RRM domain-containing protein (A0A287Q7C7), Hordeum vulgare

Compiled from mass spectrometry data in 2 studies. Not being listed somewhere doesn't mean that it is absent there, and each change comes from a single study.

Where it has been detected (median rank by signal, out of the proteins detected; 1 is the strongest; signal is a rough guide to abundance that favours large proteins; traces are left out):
shoot — #140 of 1800 (1 study)
root — #140 of 1900 (1 study)
root tip — #260 of 3900 (1 study)

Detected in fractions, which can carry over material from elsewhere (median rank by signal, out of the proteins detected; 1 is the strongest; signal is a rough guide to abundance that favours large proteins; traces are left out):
root tip, chromosome-depleted fraction — #910 of 4200 (1 study)